# Sec22a, Vesicle-trafficking protein SEC22a in Mus musculus [Q8BH47]

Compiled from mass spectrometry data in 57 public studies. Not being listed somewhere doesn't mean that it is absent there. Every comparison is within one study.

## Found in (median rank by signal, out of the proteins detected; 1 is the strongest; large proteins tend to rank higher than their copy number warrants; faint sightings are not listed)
* late 1-cell embryo  no. 1200 of 5200 (2 studies, 1100 to 1200)
* MIN6 cells  no. 1500 of 8300 (1 study)
* MII oocytes  no. 1200 of 5200 (2 studies, 1100 to 1300)
* late 2-cell embryo  no. 1200 of 5200 (2 studies, 1100 to 1200)
* full-grown oocytes  no. 1800 of 3400 (1 study)
* oocytes  no. 2300 of 3900 (3 studies, 2200 to 2700)
* liver-recruited macrophages  no. 2700 of 4600 (1 study)
* γδT17 cells  no. 3200 of 6100 (1 study)
* Hepa 1-6 cells  no. 3700 of 7800 (1 study)
* neural progenitor cells  no. 3300 of 6300 (1 study)
* pancreas  no. 3600 of 7400 (2 studies, 3400 to 3900)
* testis  no. 4200 of 9500 (2 studies, 3300 to 5000)
* primary myoblasts  no. 3400 of 6000 (1 study)
* Paneth cells (Mus musculus with Salmonella enterica)  no. 3100 of 4600 (1 study)
* Paneth cells  no. 3100 of 4600 (1 study)
* spinal cord stem cell cultures  no. 4100 of 7700 (1 study)
* microglia  no. 3800 of 6600 (2 studies, 3500 to 4100)
* hepatoma cells  no. 4500 of 8600 (1 study)
* liver  no. 4100 of 7200 (8 studies, middle half 3400 to 4600)
* retina  no. 4000 of 6700 (4 studies, 3200 to 4500)
* MH22a cells  no. 4100 of 6300 (1 study)
* embryonic fibroblasts  no. 4900 of 8500 (4 studies, 4200 to 5200)
* lung  no. 4800 of 7900 (3 studies, 3800 to 6000)
* brown adipose tissue  no. 4500 of 7000 (2 studies, 3700 to 5400)
* cultured microglia  no. 4600 of 7000 (1 study)
* round spermatids  no. 4700 of 7000 (1 study)
* spinal cord macrophages  no. 5100 of 8400 (1 study)
* IMG microglial cells  no. 5100 of 8100 (1 study)
* hippocampal neurons  no. 5100 of 8000 (1 study)
* podocytes  no. 5000 of 7400 (1 study)
* subcutaneous adipose tissue  no. 5500 of 8700 (1 study)
* visceral adipose tissue  no. 5600 of 8700 (1 study)
* thoracic aorta  no. 5500 of 7900 (1 study)

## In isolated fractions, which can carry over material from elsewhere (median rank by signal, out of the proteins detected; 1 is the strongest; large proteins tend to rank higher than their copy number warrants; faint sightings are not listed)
* bone marrow, membranes  no. 2000 of 8500 (1 study)

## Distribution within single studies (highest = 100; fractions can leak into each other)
* late 1-cell embryo 100, late 2-cell embryo 99, MII oocytes 84, 8-cell embryo 73, down to blastocyst 34

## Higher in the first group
* Myc knockout vs control — splenic follicular B cells from mice, sorted and activated in culture with anti-IgM and IL-4 for 24 h — 1.8-fold (n=3)
* anti-CD40 + IL-4 (40 h) vs naive — B cells purified from lymph nodes of adult C57BL/6 mice — 5.6-fold (n=3)
* anti-IgM + anti-CD40 + IL-4 (40 h) vs naive — B cells purified from lymph nodes of adult C57BL/6 mice — 4.3-fold (n=3)
* CD3/CD28 activation for 48 h vs non-stimulated, empty vector — primary CD4+ T cells from mice transduced with an empty vector — 1.8-fold (n=4)
* CYLD-deficient vs wild-type, day 3 of reprogramming — mouse embryonic fibroblasts and early iPSC colonies during reprogramming with Yamanaka factors — 1.7-fold (n=3)
* CYLD-deficient vs wild-type, day 4 of reprogramming — mouse embryonic fibroblasts and early iPSC colonies during reprogramming with Yamanaka factors — 1.6-fold (n=3)
* 120 h vs 0 h — mouse embryonic stem cell-derived gastruloids — quantified only in 120 h (n=3)
* C26 tumour-bearing cachexia vs PBS control, both vehicle-treated — liver of adult male CD2F1 mice — 2.3-fold (n=4)
* postnatal day 15 vs day 10 — oocytes isolated from mouse ovaries — 1.6-fold (n=6)
* zygotene vs leptotene spermatocytes — sorted male germ cells from mouse testis — 2.1-fold (n=3)
* high-fat diet vs control diet — subcutaneous white adipose tissue of adult male C57BL/6 mice — 2.1-fold (n=6)

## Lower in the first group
* blastocyst vs full-grown oocyte — blastocysts from C57BL/6J female x PWK/PhJ male mice, cultured in vitro from 8-cell embryos vs full-grown oocytes of C57BL/6J female mice — quantified only in Full-grown oocyte (n=2)
* DSS colitis day 10 vs healthy — decellularized extracellular matrix of colon from mice — 2.2-fold (n=5)
* DSS colitis day 80 vs healthy — decellularized extracellular matrix of colon from mice — 2.6-fold (n=5)
* day 3 vs day 0 of reprogramming, CYLD-deficient — mouse embryonic fibroblasts and early iPSC colonies during reprogramming with Yamanaka factors — 1.6-fold (n=3)
* NPLC0393 vs no NPLC0393, both with CCl4 — liver of male C57BL/6 mice — 1.3-fold (n=3)
* morula vs 8-cell embryo — mouse oocytes and preimplantation embryos — 2-fold (n=3)

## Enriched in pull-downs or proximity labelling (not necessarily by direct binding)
* microcystin-LR beads vs empty beads, double knockout cells — microcystin-LR bead pull-downs from mouse embryonic fibroblasts — 3.1-fold (n=3)
* PSD95-TurboID in stratum radiatum vs control TurboID — biotinylated proteins captured from hippocampal CA1 of mice — quantified only in Stratum radiatum (n=4)
* LysoTag (L+) lysosome IP vs control (L-) IP — lysosome immunoprecipitates from liver of adult mice — 50-fold (n=3)